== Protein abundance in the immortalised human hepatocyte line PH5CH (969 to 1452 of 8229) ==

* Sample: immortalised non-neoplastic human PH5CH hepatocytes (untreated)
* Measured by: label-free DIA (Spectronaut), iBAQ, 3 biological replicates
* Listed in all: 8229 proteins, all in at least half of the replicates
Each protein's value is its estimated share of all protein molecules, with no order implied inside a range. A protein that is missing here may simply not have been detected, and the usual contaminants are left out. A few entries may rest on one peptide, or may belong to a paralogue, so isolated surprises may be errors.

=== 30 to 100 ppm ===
* ABCF2, ATP-binding cassette sub-family F member 2
* ACAA2, 3-ketoacyl-CoA thiolase, mitochondrial
* ACADM, Medium-chain specific acyl-CoA dehydrogenase, mitochondrial
* ACBD3, Golgi resident protein GCP60
* ACOT13, Acyl-coenzyme A thioesterase 13
* ACOT9, Acyl-coenzyme A thioesterase 9, mitochondrial
* ACSL3, Fatty acid CoA ligase Acsl3
* ACTL6A, Actin-like protein 6A
* ACTR1B, Beta-centractin
* ADI1, Acireductone dioxygenase
* ADSL, Adenylosuccinate lyase
* AHCYL2, Adenosylhomocysteinase 3
* AHNAK2, Protein AHNAK2
* AIMP2, Aminoacyl tRNA synthase complex-interacting multifunctional protein 2
* AKR7A2, Aflatoxin B1 aldehyde reductase member 2
* ALCAM, CD166 antigen
* ALDH9A1, 4-trimethylaminobutyraldehyde dehydrogenase
* ANLN, Anillin
* AP2A1, AP-2 complex subunit alpha-1
* AP2S1, AP-2 complex subunit sigma
* ARF5, ADP-ribosylation factor 5
* ARF6, ADP-ribosylation factor 6
* ARHGAP18, Rho GTPase-activating protein 18
* ARL2, ADP-ribosylation factor-like protein 2
* ARL6IP5, PRA1 family protein 3
* ARL8A, ADP-ribosylation factor-like protein 8A
* ARPC5L, Actin-related protein 2/3 complex subunit 5-like protein
* ARPP19, cAMP-regulated phosphoprotein 19
* ATG3, Ubiquitin-like-conjugating enzyme ATG3
* ATOX1, Copper transport protein ATOX1
* ATP1B1, Sodium/potassium-transporting ATPase subunit beta-1
* ATP5PB, ATP synthase peripheral stalk subunit b, mitochondrial
* ATP6V1A, V-type proton ATPase catalytic subunit A
* ATP6V1E1, V-type proton ATPase subunit E 1
* ATP6V1G1, V-type proton ATPase subunit G 1
* ATXN10, Ataxin-10
* ATXN2L, Ataxin-2-like protein
* B2M, Beta-2-microglobulin
* BAG2, BAG family molecular chaperone regulator 2
* BAG3, BAG family molecular chaperone regulator 3
* BAX, Apoptosis regulator BAX
* BCAS2, Pre-mRNA-splicing factor SPF27
* BCCIP, BRCA2 and CDKN1A-interacting protein
* BCLAF1, Bcl-2-associated transcription factor 1
* BLVRB, Flavin reductase (NADPH)
* BOP1, Ribosome biogenesis protein BOP1
* BTF3L4, Transcription factor BTF3 homolog 4
* BUD31, Protein BUD31 homolog
* BYSL, Bystin
* C11orf98, Uncharacterized protein C11orf98
* C1orf198, Uncharacterized protein C1orf198
* CAD, Multifunctional protein CAD
* CAPN1, Calpain-1 catalytic subunit
* CAPN2, Calpain-2 catalytic subunit
* CCAR2, Cell cycle and apoptosis regulator protein 2
* CCDC86, Coiled-coil domain-containing protein 86
* CD2AP, CD2-associated protein
* CD2BP2, CD2 antigen cytoplasmic tail-binding protein 2
* CDC73, Parafibromin
* CDK4, Cyclin-dependent kinase 4
* CHMP1A, Charged multivesicular body protein 1a
* CHMP1B, Charged multivesicular body protein 1b
* CHMP2A, Charged multivesicular body protein 2a
* CHORDC1, Cysteine and histidine-rich domain-containing protein 1
* CISD2, CDGSH iron-sulfur domain-containing protein 2
* CKB, Creatine kinase B-type
* CKS1B, Cyclin-dependent kinases regulatory subunit 1
* CKS2, Cyclin-dependent kinases regulatory subunit 2
* CLINT1, Clathrin interactor 1
* CLNS1A, Methylosome subunit pICln
* CLUH, Clustered mitochondria protein homolog
* CNN1, Calponin-1
* COPB1, Coatomer subunit beta
* COPB2, Coatomer subunit beta'
* COPG1, Coatomer subunit gamma-1
* COPS2, COP9 signalosome complex subunit 2
* COPS4, COP9 signalosome complex subunit 4
* COPS6, COP9 signalosome complex subunit 6
* COX5A, Cytochrome c oxidase subunit 5A, mitochondrial
* CPNE1, Copine-1
* CPNE3, Copine-3
* CPSF7, Cleavage and polyadenylation specificity factor subunit 7
* CRK, Adapter molecule crk
* CRYZ, Quinone oxidoreductase
* CSNK1A1, Casein kinase I isoform alpha
* CSTF2, Cleavage stimulation factor subunit 2
* CTNND1, Catenin delta-1
* CTPS1, CTP synthase 1
* CTSZ, Cathepsin Z
* CWC15, Spliceosome-associated protein CWC15 homolog
* CYP51A1, Lanosterol 14-alpha demethylase
* CYRIB, CYFIP-related Rac1 interactor B
* DCTN1, Dynactin subunit 1
* DCTN3, Dynactin subunit 3
* DDAH2, Putative hydrolase DDAH2
* DDX19A, ATP-dependent RNA helicase DDX19A
* DDX27, Probable ATP-dependent RNA helicase DDX27
* DDX39A, ATP-dependent RNA helicase DDX39A
* DDX42, ATP-dependent RNA helicase DDX42
* DDX46, Probable ATP-dependent RNA helicase DDX46
* DDX47, Probable ATP-dependent RNA helicase DDX47
* DECR1, 2,4-dienoyl-CoA reductase [(3E)-enoyl-CoA-producing], mitochondrial
* DENR, Density-regulated protein
* DFFA, DNA fragmentation factor subunit alpha
* DHCR24, Delta(24)-sterol reductase
* DHCR7, 7-dehydrocholesterol reductase
* DHFR, Dihydrofolate reductase
* DIAPH1, Protein diaphanous homolog 1
* DKC1, H/ACA ribonucleoprotein complex subunit DKC1
* DNAJB11, DnaJ homolog subfamily B member 11
* DNAJC7, DnaJ homolog subfamily C member 7
* DNM1L, Dynamin-1-like protein
* DNMT1, DNA (cytosine-5)-methyltransferase 1
* DUSP3, Dual specificity protein phosphatase 3
* DYNC1I2, Cytoplasmic dynein 1 intermediate chain 2
* DYNC1LI1, Cytoplasmic dynein 1 light intermediate chain 1
* ECI1, Enoyl-CoA delta isomerase 1, mitochondrial
* EEF1E1, Eukaryotic translation elongation factor 1 epsilon-1
* EHD2, EH domain-containing protein 2
* EHD4, EH domain-containing protein 4
* EIF2AK2, Interferon-induced, double-stranded RNA-activated protein kinase
* EIF3M, Eukaryotic translation initiation factor 3 subunit M
* EIF5B, Eukaryotic translation initiation factor 5B
* EMC2, ER membrane protein complex subunit 2
* EMC7, Endoplasmic reticulum membrane protein complex subunit 7
* EMG1, Ribosomal RNA small subunit methyltransferase NEP1
* ENY2, Transcription and mRNA export factor ENY2
* EPHX1, Epoxide hydrolase 1
* ERGIC1, Endoplasmic reticulum-Golgi intermediate compartment protein 1
* ERP44, Endoplasmic reticulum resident protein 44
* EXOSC4, Exosome complex component RRP41
* EXOSC6, Exosome complex component MTR3
* FADD, FAS-associated death domain protein
* FADS2, Acyl-CoA 6-desaturase
* FAM107B, Protein FAM107B
* FAM50A, Protein FAM50A
* FARSA, Phenylalanine--tRNA ligase alpha subunit
* FARSB, Phenylalanine--tRNA ligase beta subunit
* FKBP8, Peptidyl-prolyl cis-trans isomerase FKBP8
* FUBP3, Far upstream element-binding protein 3
* FXR1, RNA-binding protein FXR1
* FXR2, RNA-binding protein FXR2
* GABARAPL2, Gamma-aminobutyric acid receptor-associated protein-like 2
* GALK1, Galactokinase
* GAR1, H/ACA ribonucleoprotein complex subunit 1
* GCLM, Glutamate--cysteine ligase regulatory subunit
* GDI1, Rab GDP dissociation inhibitor alpha
* GET4, Golgi to ER traffic protein 4 homolog
* GFM1, Elongation factor G, mitochondrial
* GFPT1, Glutamine--fructose-6-phosphate aminotransferase [isomerizing] 1
* GFUS, GDP-L-fucose synthase
* GINS3, DNA replication complex GINS protein PSF3
* GLIPR2, Golgi-associated plant pathogenesis-related protein 1
* GLS, Glutaminase kidney isoform, mitochondrial
* GMFB, Glia maturation factor beta
* GMNN, Geminin
* GNAI1, Guanine nucleotide-binding protein G(i) subunit alpha-1
* GNAI2, Guanine nucleotide-binding protein G(i) subunit alpha-2
* GNAS, Guanine nucleotide-binding protein G(s) subunit alpha isoforms short
* GNL3, Guanine nucleotide-binding protein-like 3
* GNPDA1, Glucosamine-6-phosphate deaminase 1
* GNS, N-acetylglucosamine-6-sulfatase
* GPD2, Glycerol-3-phosphate dehydrogenase, mitochondrial
* GPS1, COP9 signalosome complex subunit 1
* GRHPR, Glyoxylate reductase/hydroxypyruvate reductase
* GSDMD, Gasdermin-D
* GSN, Gelsolin
* GSR, Glutathione reductase, mitochondrial
* GSTK1, Glutathione S-transferase kappa 1
* GTF2F2, General transcription factor IIF subunit 2
* GTPBP4, GTP-binding protein 4
* H1-10, Histone H1.10
* HCFC1, Host cell factor 1
* HDAC1, Histone deacetylase 1
* HEBP1, Heme-binding protein 1
* HERC4, Probable E3 ubiquitin-protein ligase HERC4
* HEXIM1, Protein HEXIM1
* HGH1, Protein HGH1 homolog
* HIBADH, 3-hydroxyisobutyrate dehydrogenase, mitochondrial
* HIGD1A, HIG1 domain family member 1A, mitochondrial
* HLA-B, HLA class I histocompatibility antigen, B alpha chain
* HM13, Signal peptide peptidase
* HMGA2, High mobility group protein HMGI-C
* HMGN1, Non-histone chromosomal protein HMG-14
* HMOX2, Heme oxygenase 2
* HNRNPH2, Heterogeneous nuclear ribonucleoprotein H2
* HP1BP3, Heterochromatin protein 1-binding protein 3
* HSD17B4, Peroxisomal multifunctional enzyme type 2
* HYPK, Huntingtin-interacting protein K
* IARS1, Isoleucine--tRNA ligase, cytoplasmic
* IARS2, Isoleucine--tRNA ligase, mitochondrial
* IDE, Insulin-degrading enzyme
* IDH3A, Isocitrate dehydrogenase [NAD] subunit alpha, mitochondrial
* IDH3B, Isocitrate dehydrogenase [NAD] subunit beta, mitochondrial
* IDI1, Isopentenyl-diphosphate Delta-isomerase 1
* IGBP1, Immunoglobulin-binding protein 1
* IGF2BP1, Insulin-like growth factor 2 mRNA-binding protein 1
* IGF2BP2, Insulin-like growth factor 2 mRNA-binding protein 2
* IMP4, U3 small nucleolar ribonucleoprotein protein IMP4
* IMPA1, Inositol monophosphatase 1
* IPO9, Importin-9
* ISG15, Ubiquitin-like protein ISG15
* KLC2, Kinesin light chain 2
* KPNA4, Importin subunit alpha-3
* KTN1, Kinectin
* LAMTOR1, Ragulator complex protein LAMTOR1
* LARP4, La-related protein 4
* LARS1, Leucine--tRNA ligase, cytoplasmic
* LBR, Delta(14)-sterol reductase LBR
* LETM1, Mitochondrial proton/calcium exchanger protein
* LIN7A, Protein lin-7 homolog A
* LIN7C, Protein lin-7 homolog C
* LLPH, Protein LLP homolog
* LMAN2, Vesicular integral-membrane protein VIP36
* LPP, Lipoma-preferred partner
* LSM1, U6 snRNA-associated Sm-like protein LSm1
* LSM5, U6 snRNA-associated Sm-like protein LSm5
* LSS, Lanosterol synthase
* LTA4H, Leukotriene A-4 hydrolase
* LUC7L, Putative RNA-binding protein Luc7-like 1
* LYPLA1, Acyl-protein thioesterase 1
* MAD2L1, Mitotic spindle assembly checkpoint protein MAD2A
* MANF, Mesencephalic astrocyte-derived neurotrophic factor
* MAP2K2, Dual specificity mitogen-activated protein kinase kinase 2
* MAPK1, Mitogen-activated protein kinase 1
* MARCHF5, E3 ubiquitin-protein ligase MARCHF5
* MARCKS, Myristoylated alanine-rich C-kinase substrate
* MAT2B, Methionine adenosyltransferase 2 subunit beta
* MESD, LRP chaperone MESD
* MGST2, Microsomal glutathione S-transferase 2
* MIPEP, Mitochondrial intermediate peptidase
* MLEC, Malectin
* MOB1B, MOB kinase activator 1B
* MPDU1, Mannose-P-dolichol utilization defect 1 protein
* MRFAP1, MORF4 family-associated protein 1
* MRPL12, Large ribosomal subunit protein bL12m
* MRPL13, Large ribosomal subunit protein uL13m
* MRPL15, Large ribosomal subunit protein uL15m
* MRPL17, Large ribosomal subunit protein bL17m
* MRPL23, Large ribosomal subunit protein uL23m
* MRPL41, Large ribosomal subunit protein mL41
* MRPS16, Small ribosomal subunit protein bS16m
* MRPS17, Small ribosomal subunit protein uS17m
* MRPS21, Small ribosomal subunit protein bS21m
* MRPS22, Small ribosomal subunit protein mS22
* MRPS28, Small ribosomal subunit protein bS1m
* MRPS6, Small ribosomal subunit protein bS6m
* MSH2, DNA mismatch repair protein Msh2
* MTA2, Metastasis-associated protein MTA2
* MTAP, S-methyl-5'-thioadenosine phosphorylase
* MVP, Major vault protein
* MYBBP1A, Myb-binding protein 1A
* MYCBP, c-Myc-binding protein
* MYDGF, Myeloid-derived growth factor
* MYH11, Myosin-11
* MYL9, Myosin regulatory light polypeptide 9
* NAMPT, Nicotinamide phosphoribosyltransferase
* NAPA, Alpha-soluble NSF attachment protein
* NAXE, NAD(P)H-hydrate epimerase
* NCAPH, Condensin complex subunit 2
* NDUFA13, NADH dehydrogenase [ubiquinone] 1 alpha subcomplex subunit 13
* NDUFA5, NADH dehydrogenase [ubiquinone] 1 alpha subcomplex subunit 5
* NDUFA8, NADH dehydrogenase [ubiquinone] 1 alpha subcomplex subunit 8
* NDUFAF2, NADH dehydrogenase [ubiquinone] 1 alpha subcomplex assembly factor 2
* NDUFB4, NADH dehydrogenase [ubiquinone] 1 beta subcomplex subunit 4
* NDUFS1, NADH-ubiquinone oxidoreductase 75 kDa subunit, mitochondrial
* NDUFS3, NADH dehydrogenase [ubiquinone] iron-sulfur protein 3, mitochondrial
* NDUFV1, NADH dehydrogenase [ubiquinone] flavoprotein 1, mitochondrial
* NEK7, Serine/threonine-protein kinase Nek7
* NENF, Neudesin
* NFYA, Nuclear transcription factor Y subunit alpha
* NHP2, H/ACA ribonucleoprotein complex subunit 2
* NIT2, Omega-amidase NIT2
* NKRF, NF-kappa-B-repressing factor
* NMT1, Glycylpeptide N-tetradecanoyltransferase 1
* NNT, NAD(P) transhydrogenase, mitochondrial
* NOL7, U3 small nucleolar RNA-associated protein NOL7
* NOP16, Nucleolar protein 16
* NOP56, Nucleolar protein 56
* NOP58, Nucleolar protein 58
* NPC2, NPC intracellular cholesterol transporter 2
* NPM3, Nucleoplasmin-3
* NSDHL, Sterol-4-alpha-carboxylate 3-dehydrogenase, decarboxylating
* NSF, Vesicle-fusing ATPase
* NSUN2, RNA cytosine C(5)-methyltransferase NSUN2
* NUDCD1, NudC domain-containing protein 1
* NUDCD2, NudC domain-containing protein 2
* NUP153, Nuclear pore complex protein Nup153
* NUP35, Nucleoporin NUP35
* NUP43, Nucleoporin Nup43
* NUP93, Nuclear pore complex protein Nup93
* NXN, Nucleoredoxin
* PABPC4, Polyadenylate-binding protein 4
* PACSIN2, Protein kinase C and casein kinase substrate in neurons protein 2
* PBDC1, Protein PBDC1
* PCLAF, PCNA-associated factor
* PDCD10, Programmed cell death protein 10
* PDHA1, Pyruvate dehydrogenase E1 component subunit alpha, somatic form, mitochondrial
* PDLIM7, PDZ and LIM domain protein 7
* PEPD, Xaa-Pro dipeptidase
* PFDN5, Prefoldin subunit 5
* PFDN6, Prefoldin subunit 6
* PFKL, ATP-dependent 6-phosphofructokinase, liver type
* PGAM5, Serine/threonine-protein phosphatase PGAM5, mitochondrial
* PGRMC1, Membrane-associated progesterone receptor component 1
* PHF5A, PHD finger-like domain-containing protein 5A
* PHLDA2, Pleckstrin homology-like domain family A member 2
* PIR, Pirin
* PMVK, Phosphomevalonate kinase
* PNO1, RNA-binding protein PNO1
* POLR1C, DNA-directed RNA polymerases I and III subunit RPAC1
* POLR2K, DNA-directed RNA polymerases I, II, and III subunit RPABC4
* POLR2L, DNA-directed RNA polymerases I, II, and III subunit RPABC5
* PPIH, Peptidyl-prolyl cis-trans isomerase H
* PPME1, Protein phosphatase methylesterase 1
* PPP1CB, Serine/threonine-protein phosphatase PP1-beta catalytic subunit
* PPP1R12A, Protein phosphatase 1 regulatory subunit 12A
* PPP1R7, Protein phosphatase 1 regulatory subunit 7
* PRMT5, Protein arginine N-methyltransferase 5
* PRPF40A, Pre-mRNA-processing factor 40 homolog A
* PRPF8, Pre-mRNA-processing-splicing factor 8
* PSAT1, Phosphoserine aminotransferase
* PSIP1, PC4 and SFRS1-interacting protein
* PSMD1, 26S proteasome non-ATPase regulatory subunit 1
* PSMD5, 26S proteasome non-ATPase regulatory subunit 5
* PSMD6, 26S proteasome non-ATPase regulatory subunit 6
* PSMD8, 26S proteasome non-ATPase regulatory subunit 8
* PTPA, Serine/threonine-protein phosphatase 2A activator
* PTPN1, Tyrosine-protein phosphatase non-receptor type 1
* PYCR2, Pyrroline-5-carboxylate reductase 2
* PYGL, Glycogen phosphorylase, liver form
* PYM1, Partner of Y14 and mago
* QKI, KH domain-containing RNA-binding protein QKI
* RAB11B, Ras-related protein Rab-11B
* RAB18, Ras-related protein Rab-18
* RAB21, Ras-related protein Rab-21
* RAE1, mRNA export factor RAE1
* RALA, Ras-related protein Ral-A
* RBBP7, Histone-binding protein RBBP7
* RBM12, RNA-binding protein 12
* RBM8A, RNA-binding protein 8A
* RBPMS, RNA-binding protein with multiple splicing
* RECQL, ATP-dependent DNA helicase Q1
* REEP5, Receptor expression-enhancing protein 5
* RELA, Transcription factor p65
* RFC2, Replication factor C subunit 2
* RFC5, Replication factor C subunit 5
* RHOC, Rho-related GTP-binding protein RhoC
* RIC8A, Chaperone Ric-8A
* RNF169, E3 ubiquitin-protein ligase RNF169
* RNPEP, Aminopeptidase B
* RPA1, Replication protein A 70 kDa DNA-binding subunit
* RPA2, Replication protein A 32 kDa subunit
* RPL22L1, Ribosomal protein eL22-like
* RPRD1A, Regulation of nuclear pre-mRNA domain-containing protein 1A
* RPRD1B, Regulation of nuclear pre-mRNA domain-containing protein 1B
* RRBP1, Ribosome-binding protein 1
* RRM1, Ribonucleoside-diphosphate reductase large subunit
* RRM2, Ribonucleoside-diphosphate reductase subunit M2
* S100A13, Protein S100-A13
* S100A2, Protein S100-A2
* SAE1, SUMO-activating enzyme subunit 1
* SAFB2, Scaffold attachment factor B2
* SALL2, Sal-like protein 2
* SBDS, Ribosome maturation protein SBDS
* SCAMP3, Secretory carrier-associated membrane protein 3
* SCCPDH, Saccharopine dehydrogenase-like oxidoreductase
* SCP2, Sterol carrier protein 2
* SDHA, Succinate dehydrogenase [ubiquinone] flavoprotein subunit, mitochondrial
* SEC11A, Signal peptidase complex catalytic subunit SEC11A
* SEC23A, Protein transport protein Sec23A
* SEC24C, Protein transport protein Sec24C
* SEC31A, Protein transport protein Sec31A
* SEC61B, Protein transport protein Sec61 subunit beta
* SEPTIN10, Septin-10
* SERPINE1, Plasminogen activator inhibitor 1
* SF3A2, Splicing factor 3A subunit 2
* SFN, 14-3-3 protein sigma
* SFXN3, Sideroflexin-3
* SH3BGRL, Adapter SH3BGRL
* SH3BP4, SH3 domain-binding protein 4
* SLC1A5, Neutral amino acid transporter B(0)
* SLC25A13, Electrogenic aspartate/glutamate antiporter SLC25A13, mitochondrial
* SLC25A4, ADP/ATP translocase 1
* SLFN11, Schlafen family member 11
* SLK, STE20-like serine/threonine-protein kinase
* SLX9, Ribosome biogenesis protein SLX9 homolog
* SMAP, Small acidic protein
* SMARCA5, SWI/SNF-related matrix-associated actin-dependent regulator of chromatin subfamily A member 5
* SMC1A, Structural maintenance of chromosomes protein 1A
* SMC2, Structural maintenance of chromosomes protein 2
* SMC3, Structural maintenance of chromosomes protein 3
* SMC4, Structural maintenance of chromosomes protein 4
* SMIM20, Small integral membrane protein 20
* SMS, Spermine synthase
* SNAP23, Synaptosomal-associated protein 23
* SNRNP200, U5 small nuclear ribonucleoprotein 200 kDa helicase
* SNRNP40, U5 small nuclear ribonucleoprotein 40 kDa protein
* SNRPC, U1 small nuclear ribonucleoprotein C
* SNW1, SNW domain-containing protein 1
* SNX2, Sorting nexin-2
* SPCS1, Signal peptidase complex subunit 1
* SPCS2, Signal peptidase complex subunit 2
* SQOR, Sulfide:quinone oxidoreductase, mitochondrial
* SQSTM1, Sequestosome-1
* SRP68, Signal recognition particle subunit SRP68
* SRPRB, Signal recognition particle receptor subunit beta
* SRRM2, Serine/arginine repetitive matrix protein 2
* SRRT, Serrate RNA effector molecule homolog
* SRSF5, Serine/arginine-rich splicing factor 5
* SSR3, Translocon-associated protein subunit gamma
* STK24, Serine/threonine-protein kinase 24
* SUCLA2, Succinate--CoA ligase [ADP-forming] subunit beta, mitochondrial
* SUCLG1, Succinate--CoA ligase [ADP/GDP-forming] subunit alpha, mitochondrial
* SURF4, Surfeit locus protein 4
* SYAP1, Synapse-associated protein 1
* TCERG1, Transcription elongation regulator 1
* THEM6, Protein THEM6
* THRAP3, Thyroid hormone receptor-associated protein 3
* TIA1, Cytotoxic granule associated RNA binding protein TIA1
* TIAL1, Nucleolysin TIAR
* TIMM13, Mitochondrial import inner membrane translocase subunit Tim13
* TIMM9, Mitochondrial import inner membrane translocase subunit Tim9
* TIPRL, TIP41-like protein
* TMCO1, Calcium load-activated calcium channel
* TMED9, Transmembrane emp24 domain-containing protein 9
* TMEM258, Dolichyl-diphosphooligosaccharide--protein glycosyltransferase subunit TMEM258
* TMEM33, Transmembrane protein 33
* TOMM70, Mitochondrial import receptor subunit TOM70
* TOP2A, DNA topoisomerase 2-alpha
* TOR1AIP1, Torsin-1A-interacting protein 1
* TPM2, Tropomyosin beta chain
* TPR, Nucleoprotein TPR
* TRAPPC3, Trafficking protein particle complex subunit 3
* TRIP13, Pachytene checkpoint protein 2 homolog
* TRMT10C, tRNA methyltransferase 10 homolog C
* TSR1, Pre-rRNA-processing protein TSR1 homolog
* TTC1, Tetratricopeptide repeat protein 1
* TUBB3, Tubulin beta-3 chain
* TUBG1, Tubulin gamma-1 chain
* TWF2, Twinfilin-2
* TXLNA, Alpha-taxilin
* TXNDC9, Thioredoxin domain-containing protein 9
* TXNRD1, Thioredoxin reductase 1, cytoplasmic
* UAP1, UDP-N-acetylhexosamine pyrophosphorylase
* UBA2, SUMO-activating enzyme subunit 2
* UBE2A, Ubiquitin-conjugating enzyme E2 A
* UBE2C, Ubiquitin-conjugating enzyme E2 C
* UBE2H, Ubiquitin-conjugating enzyme E2 H
* UBE2S, Ubiquitin-conjugating enzyme E2 S
* UBE2T, Ubiquitin-conjugating enzyme E2 T
* UBE2Z, Ubiquitin-conjugating enzyme E2 Z
* UBFD1, Ubiquitin domain-containing protein UBFD1
* UBL4A, Ubiquitin-like protein 4A
* UBTF, Nucleolar transcription factor 1
* UBXN7, UBX domain-containing protein 7
* UCHL3, Ubiquitin carboxyl-terminal hydrolase isozyme L3
* UCHL5, Ubiquitin carboxyl-terminal hydrolase isozyme L5
* UFC1, Ubiquitin-fold modifier-conjugating enzyme 1
* UGP2, UTP--glucose-1-phosphate uridylyltransferase
* UMPS, Uridine 5'-monophosphate synthase
* UQCR10, Cytochrome b-c1 complex subunit 9
* UQCRQ, Cytochrome b-c1 complex subunit 8
* USP10, Ubiquitin carboxyl-terminal hydrolase 10
* UTP18, U3 small nucleolar RNA-associated protein 18 homolog
* VAMP2, Vesicle-associated membrane protein 2
* VASP, Vasodilator-stimulated phosphoprotein
* VBP1, Prefoldin subunit 3
* VPS29, Vacuolar protein sorting-associated protein 29
* VPS35, Vacuolar protein sorting-associated protein 35
* VPS4B, Vacuolar protein sorting-associated protein 4B
* WARS1, Tryptophan--tRNA ligase, cytoplasmic
* WBP11, WW domain-binding protein 11
* WBP2, WW domain-binding protein 2
* WDR77, Methylosome protein WDR77
* XPO1, Exportin-1
* XRN2, 5'-3' exoribonuclease 2
* YARS1, Tyrosine--tRNA ligase, cytoplasmic
* YBX3, Y-box-binding protein 3
* YTHDF3, YTH domain-containing family protein 3
* ZFR, Zinc finger RNA-binding protein
* ZNF185, Zinc finger protein 185
* ZNF207, BUB3-interacting and GLEBS motif-containing protein ZNF207
* ZNRD2, Protein ZNRD2